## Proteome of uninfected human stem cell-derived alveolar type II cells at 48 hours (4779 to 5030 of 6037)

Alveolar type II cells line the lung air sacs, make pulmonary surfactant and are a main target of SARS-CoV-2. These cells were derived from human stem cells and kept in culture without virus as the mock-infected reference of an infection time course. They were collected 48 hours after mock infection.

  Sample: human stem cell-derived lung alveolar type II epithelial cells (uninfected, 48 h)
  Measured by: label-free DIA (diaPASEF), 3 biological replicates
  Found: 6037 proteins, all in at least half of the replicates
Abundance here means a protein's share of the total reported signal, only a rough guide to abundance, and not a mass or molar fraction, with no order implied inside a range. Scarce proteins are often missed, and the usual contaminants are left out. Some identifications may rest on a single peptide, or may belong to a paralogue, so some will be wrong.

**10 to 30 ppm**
ORF7a protein (7a) from Severe acute respiratory syndrome coronavirus 2; Phospholipid-transporting ATPase ABCA1 (ABCA1); ATP-binding cassette sub-family B member 10, mitochondrial (ABCB10); Multidrug resistance-associated protein 1 (ABCC1); ATP-binding cassette sub-family C member 3 (ABCC3); Tartrate-resistant acid phosphatase type 5 (ACP5); Acyl-coenzyme A synthetase ACSM3, mitochondrial (ACSM3); Adipose-secreted signaling protein (ADISSP); Arf-GAP domain and FG repeat-containing protein 1 (AGFG1); E3 ubiquitin-protein ligase AMFR (AMFR); Ankyrin repeat and SAM domain-containing protein 1A (ANKS1A); Anoctamin-10 (ANO10); Acidic leucine-rich nuclear phosphoprotein 32 family member E (ANP32E); E3 ubiquitin-protein ligase ARIH2 (ARIH2).
ATPase family AAA domain-containing protein 2B (ATAD2B); Phospholipid-transporting ATPase IB (ATP8A2); Bargin (BARGIN/SH3BP1); Myc box-dependent-interacting protein 1 (BIN1); Biogenesis of lysosome-related organelles complex 1 subunit 3 (BLOC1S3); Bone morphogenetic protein 1 (BMP1); Bcl-2/adenovirus E1B 19 kDa-interacting protein 2-like protein (BNIPL); Butyrophilin subfamily 3 member A3 (BTN3A3); Uncharacterized protein C1orf122 (C1orf122); UPF0489 protein C5orf22 (C5orf22); UPF0488 protein C8orf33 (C8orf33); Carbonic anhydrase 2 (CA2); Calcineurin-binding protein cabin-1 (CABIN1); Splicing factor Cactin (CACTIN).
Calcium-binding and coiled-coil domain-containing protein 2 (CALCOCO2); Calcium/calmodulin-dependent protein kinase type 1D (CAMK1D); Caspase-2 (CASP2); Caspase-9 (CASP9); Coiled-coil domain-containing protein 32 (CCDC32); Coiled-coil domain-containing protein 90B, mitochondrial (CCDC90B); Pre-mRNA-processing factor 17 (CDC40); CDC42 small effector protein 2 (CDC42SE2); Cyclin-dependent kinase 9 (CDK9); Cerebellar degeneration-related protein 2-like (CDR2L); Charged multivesicular body protein 4c (CHMP4C); Cytosolic iron-sulfur assembly component 3 (CIAO3); H(+)/Cl(-) exchange transporter 3 (CLCN3); Battenin (CLN3).
CCR4-NOT transcription complex subunit 9 (CNOT9); COP9 signalosome complex subunit 7a (COPS7A); Cytochrome c oxidase assembly protein COX11, mitochondrial (COX11); Carboxypeptidase Q (CPQ); Very large A-kinase anchor protein (CRYBG3); Granulocyte colony-stimulating factor (CSF3); C-terminal-binding protein 2 (CTBP2); Beta-catenin-interacting protein 1 (CTNNBIP1); Cullin-4A (CUL4A); Growth-regulated alpha protein (CXCL1); DCN1-like protein 3 (DCUN1D3); Epithelial discoidin domain-containing receptor 1 (DDR1); ATP-dependent RNA helicase DDX3Y (DDX3Y); Integral membrane protein DGCR2/IDD (DGCR2).
Diacylglycerol kinase zeta (DGKZ); Polyprenol dehydrogenase (DHRSX); Probable ATP-dependent RNA helicase DHX37 (DHX37); DnaJ homolog subfamily C member 9 (DNAJC9); tRNA-dihydrouridine(20) synthase [NAD(P)+]-like (DUS2); Dual specificity protein phosphatase 22 (DUSP22); Dual specificity tyrosine-phosphorylation-regulated kinase 1A (DYRK1A); ER degradation-enhancing alpha-mannosidase-like protein 3 (EDEM3); Translation initiation factor eIF2B subunit gamma (EIF2B3); Mitochondrial enolase superfamily member 1 (ENOSF1); Endosomal transmembrane epsin interactor 1 (ENTREP1); Epsin-1 (EPN1); ERBB receptor feedback inhibitor 1 (ERRFI1); Fatty-acid amide hydrolase 1 (FAAH).
FAS-associated death domain protein (FADD); Fatty acyl-CoA reductase 1 (FAR1); FERM, ARHGEF and pleckstrin domain-containing protein 2 (FARP2); FAST kinase domain-containing protein 2, mitochondrial (FASTKD2); F-box/LRR-repeat protein 15 (FBXL15); F-box only protein 7 (FBXO7); IgG receptor FcRn large subunit p51 (FCGRT); FYVE, RhoGEF and PH domain-containing protein 4 (FGD4); Formin-binding protein 4 (FNBP4); Protein farnesyltransferase subunit beta (FNTB); Forkhead box protein C1 (FOXC1); Protein FRG1 (FRG1); Follistatin-related protein 1 (FSTL1); Polypeptide N-acetylgalactosaminyltransferase 4 (GALNT4).
Guanylate-binding protein 1 (GBP1); 2-amino-3-ketobutyrate coenzyme A ligase, mitochondrial (GCAT); Geranylgeranyl pyrophosphate synthase (GGPS1); mRNA export factor GLE1 (GLE1); Glycerol-3-phosphate acyltransferase 4 (GPAT4); Integral membrane protein GPR180 (GPR180); Grainyhead-like protein 2 homolog (GRHL2); General transcription factor 3C polypeptide 3 (GTF3C3); 3'-5' exoribonuclease HELZ2 (HELZ2); HLA class I histocompatibility antigen, alpha chain E (HLA-E); Abasic site processing protein HMCES (HMCES); Interferon-induced protein with tetratricopeptide repeats 3 (IFIT3); Inhibitor of growth protein 5 (ING5); Chromatin-remodeling ATPase INO80 (INO80).
Integrator complex subunit 1 (INTS1); Integrator complex subunit 12 (INTS12); Integrator complex subunit 3 (INTS3); Integrator complex subunit 4 (INTS4); Insulin receptor substrate 1 (IRS1); Inositol-trisphosphate 3-kinase C (ITPKC); Iodotyrosine deiodinase 1 (IYD); Transcription factor JunB (JUNB); Lysine-specific demethylase 3B (KDM3B); Kinesin-like protein KIF13B (KIF13B); Kinesin-like protein KIF1B (KIF1B); Ladinin-1 (LAD1); La-related protein 4 (LARP4); Galectin-related protein (LGALSL).
Mitogen-activated protein kinase kinase kinase 7 (MAP3K7); MAP7 domain-containing protein 1 (MAP7D1); MAP kinase-activated protein kinase 2 (MAPKAPK2); Chromatin modification-related protein MEAF6 (MEAF6); Mediator of RNA polymerase II transcription subunit 21 (MED21); Major facilitator superfamily domain-containing protein 10 (MFSD10); [F-actin]-monooxygenase MICAL2 (MICAL2); Mitochondrial pyruvate carrier 1 (MPC1); M-phase phosphoprotein 6 (MPHOSPH6); Ras-related protein M-Ras (MRAS); rRNA methyltransferase 2, mitochondrial (MRM2); Maestro heat-like repeat-containing protein family member 1 (MROH1); Small ribosomal subunit protein uS3m (MRPS24); Metastasis-associated protein MTA3 (MTA3).
Methylenetetrahydrofolate reductase (NADPH) (MTHFR); Phosphatidylinositol-3-phosphate phosphatase MTMR1 (MTMR1); Microtubule-associated tumor suppressor 1 (MTUS1); E3 ubiquitin-protein ligase MYCBP2 (MYCBP2); Myosin regulatory light polypeptide 9 (MYL9); Unconventional myosin-Ie (MYO1E); Unconventional myosin-Va (MYO5A); Mitotic-spindle organizing protein 2B (MZT2B/MZT2A); Nucleoprotein (N) from Severe acute respiratory syndrome coronavirus 2; N-alpha-acetyltransferase 30 (NAA30); Nicotinate phosphoribosyltransferase (NAPRT); Neurochondrin (NCDN); Negative elongation factor B (NELFB); Nucleolar protein 8 (NOL8).
Carboxyl-terminal PDZ ligand of neuronal nitric oxide synthase protein (NOS1AP); Cytosolic 5'-nucleotidase 3A (NT5C3A); Netrin-1 (NTN1); FMR1-interacting protein NUFIP2 (NUFIP2); 5-oxoprolinase (OPLAH); ORM1-like protein 2 (ORMDL2/ORMDL1); Oxysterol-binding protein-related protein 3 (OSBPL3); Deubiquitinase OTUD6B (OTUD6B); Serine/threonine-protein kinase PAK 1 (PAK1); Protein mono-ADP-ribosyltransferase PARP9 (PARP9); Protein PAXX (PAXX); Pre-mRNA cleavage complex 2 protein Pcf11 (PCF11); Peroxisome assembly protein 26 (PEX26); CDP-diacylglycerol--glycerol-3-phosphate 3-phosphatidyltransferase, mitochondrial (PGS1).
Phosphorylase b kinase regulatory subunit alpha, liver isoform (PHKA2); Pleckstrin homology-like domain family B member 1 (PHLDB1); GPI-anchor transamidase (PIGK); cAMP-dependent protein kinase inhibitor beta (PKIB); Plexin-B1 (PLXNB1); RNA-binding protein PNO1 (PNO1); DNA-directed RNA polymerase I subunit RPA49 (POLR1E); Protein O-mannosyl-transferase 1 (POMT1); Neurabin-1 (PPP1R9A); Proline and serine-rich protein 1 (PROSER1); Serine protease 23 (PRSS23); PSME3-interacting protein (PSME3IP1); Proline-serine-threonine phosphatase-interacting protein 2 (PSTPIP2); Prostaglandin reductase 2 (PTGR2).
Receptor-type tyrosine-protein phosphatase alpha (PTPRA); Pyrroline-5-carboxylate reductase 3 (PYCR3); Sulfhydryl oxidase 2 (QSOX2); Ras-related protein Rab-3A (RAB3A); Ras-related protein Rab-8B (RAB8B); UV excision repair protein RAD23 homolog A (RAD23A); Rap1 GTPase-activating protein 2 (RAP1GAP2); Ras-associated and pleckstrin homology domains-containing protein 1 (RAPH1); RNA-binding protein 33 (RBM33); Protein RER1 (RER1); Replication factor C subunit 1 (RFC1); Ral guanine nucleotide dissociation stimulator-like 2 (RGL2); Receptor-interacting serine/threonine-protein kinase 1 (RIPK1); E3 ubiquitin-protein ligase Arkadia (RNF111).
E3 ubiquitin-protein ligase RNF170 (RNF170); Regulatory-associated protein of mTOR (RPTOR); Ras-responsive element-binding protein 1 (RREB1); Ribonucleoside-diphosphate reductase subunit M2 B (RRM2B); Sterile alpha motif domain-containing protein 9 (SAMD9); Secernin-3 (SCRN3); Sentrin-specific protease 3 (SENP3); Sentrin-specific protease 8 (SENP8); Protein SERAC1 (SERAC1); Histone-lysine N-methyltransferase SETD7 (SETD7); Sphingosine-1-phosphate phosphatase 2 (SGPP2); SH3 and multiple ankyrin repeat domains protein 2 (SHANK2); Sodium/hydrogen exchanger 1 (SLC9A1); Mothers against decapentaplegic homolog 1 (SMAD1).
Sorting nexin-18 (SNX18); Helicase SRCAP (SRCAP); STING ER exit protein (STEEP1); Serine/threonine-protein kinase 11-interacting protein (STK11IP); Serine/threonine-protein kinase 38-like (STK38L); Sulfotransferase 1A3 (SULT1A3/SULT1A4); Synaptotagmin-2 (SYT2); Transcription initiation factor TFIID subunit 12 (TAF12); Transgelin-3 (TAGLN3); Tubulin-specific chaperone E (TBCE); Testis development-related protein (TDRP); Trefoil factor 3 (TFF3); Transforming growth factor beta-2 proprotein (TGFB2); Tight junction-associated protein 1 (TJAP1).
Talin-2 (TLN2); Transmembrane protein 120B (TMEM120B); Transmembrane protein 132A (TMEM132A); Transmembrane protein 263 (TMEM263); Transmembrane protein 59 (TMEM59); Transmembrane protein 59-like (TMEM59L); Thiol S-methyltransferase TMT1B (TMT1B); TRAF-type zinc finger domain-containing protein 1 (TRAFD1); Translocating chain-associated membrane protein 1 (TRAM1); Trafficking protein particle complex subunit 9 (TRAPPC9); Thyroid receptor-interacting protein 11 (TRIP11); E3 ubiquitin-protein ligase TRIP12 (TRIP12); tRNA selenocysteine 1-associated protein 1 (TRNAU1AP); Tetraspanin-7 (TSPAN7).
Testis-specific Y-encoded-like protein 1 (TSPYL1); Pre-rRNA-processing protein TSR1 homolog (TSR1); Tetratricopeptide repeat protein 9A (TTC9); Twisted gastrulation protein homolog 1 (TWSG1); Thioredoxin-like protein 4A (TXNL4A); Peroxisomal leader peptide-processing protease (TYSND1); Ubiquitin-associated protein 1 (UBAP1); Ubiquitin-protein ligase E3C (UBE3C); Ubiquitin-like domain-containing CTD phosphatase 1 (UBLCP1); BRCA1-A complex subunit RAP80 (UIMC1); Protein unc-50 homolog (UNC50); Cytochrome b-c1 complex subunit 10 (UQCR11); Ubiquitin carboxyl-terminal hydrolase 10 (USP10); VPS35 endosomal protein-sorting factor-like (VPS35L).
Vacuolar protein-sorting-associated protein 36 (VPS36); von Willebrand factor A domain-containing protein 2 (VWA2); WD repeat and FYVE domain-containing protein 1 (WDFY1); WAS/WASL-interacting protein family member 2 (WIPF2); Protein Wiz (WIZ); Protein YIPF1 (YIPF1); Zinc finger CCCH domain-containing protein 18 (ZC3H18); Palmitoyltransferase ZDHHC3 (ZDHHC3); AN1-type zinc finger protein 6 (ZFAND6); Zinc finger protein 148 (ZNF148); Zinc finger protein 573 (ZNF573); Cytoplasmic 60S subunit biogenesis factor ZNF622 (ZNF622); Zinc finger protein 629 (ZNF629); Zinc finger protein 787 (ZNF787).